Title: GMFB (Glia maturation factor) in Felis catus

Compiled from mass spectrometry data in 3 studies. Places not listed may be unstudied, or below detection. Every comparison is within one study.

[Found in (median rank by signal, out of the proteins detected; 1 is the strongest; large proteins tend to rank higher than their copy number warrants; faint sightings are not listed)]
* brain | #770 of 1300 (1 study)
* renal cortex | #1300 of 2600 (1 study)
* renal medulla | #1400 of 2400 (1 study)
* oocytes | #2000 of 3200 (1 study)